zmp-4 Zinc MetalloProtease in Caenorhabditis elegans [Q23227]

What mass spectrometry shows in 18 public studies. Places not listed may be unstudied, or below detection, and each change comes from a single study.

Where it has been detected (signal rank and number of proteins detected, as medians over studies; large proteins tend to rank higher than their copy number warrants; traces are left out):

  adult worm [no. 1000 of 1900 (1 study)]
  dauer larva [no. 1600 of 3100 (1 study)]
  whole organism [no. 2100 of 4500 (5 studies, 1100 to 2200)]
  whole body [no. 2400 of 5100 (4 studies, 1200 to 2700)]
  young adult [no. 2800 of 5200 (2 studies, 2100 to 3500)]
  whole animal [no. 2700 of 4700 (4 studies, 1100 to 3100)]

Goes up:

  adult day 10 vs adult day 1, in single whole adult Caenorhabditis elegans worms: 2.2x (n=10)
  adult day 5 vs adult day 1, in single whole adult Caenorhabditis elegans worms: 3.1x (n=11)
  UV-B (60 mJ/cm2, 6 h) vs mock treatment, in whole L1 larvae of Caenorhabditis elegans (wild type N2): 1.6x (n=5)
  day 15 vs day 1 of adulthood, wild type, in whole adult C. elegans worms: 5.6x (n=4)
  adult day 12 vs adult day 2, both control RNAi, in whole adult Caenorhabditis elegans worms fed E. coli HT115: 2x (n=5)

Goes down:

  L3 larvae (exiting dauer) vs dauer larvae, in whole daf-2(e1370) mutant Caenorhabditis elegans larvae: 14x (n=3)
  daf-2(e1370) vs wild type, both at day 15 of adulthood, in whole adult C. elegans worms: 2.8x (n=4)